**Vitis vinifera VIT_19s0014g00550 – TOM1-like protein 1**

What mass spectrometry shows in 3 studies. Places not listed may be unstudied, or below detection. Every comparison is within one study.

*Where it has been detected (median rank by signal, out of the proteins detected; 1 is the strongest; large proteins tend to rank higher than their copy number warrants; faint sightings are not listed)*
leaf petiole (Vitis vinifera with Grapevine red blotch virus); rank 770 of 4000 (1 study)
berry skin (Vitis vinifera with Vitis labrusca); rank 400 of 820 (1 study)
leaf petiole; rank 880 of 3900 (1 study)
berry skin; rank 470 of 1000 (1 study)
berry skin (Vitis vinifera with Vitis berlandieri with Vitis riparia); rank 530 of 1000 (1 study)
berry mesocarp; rank 700 of 1400 (1 study)
leaf (Vitis vinifera with Grapevine red blotch virus); rank 1400 of 3000 (1 study)
leaf; rank 1400 of 2900 (1 study)
young leaf; rank 1400 of 2400 (1 study)
young leaf (Vitis vinifera with Grapevine red blotch virus); rank 1500 of 2400 (1 study)

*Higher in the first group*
veraison vs pre-veraison [berry mesocarp of Niagara Rosada grapevine]: 1.6x (n=3)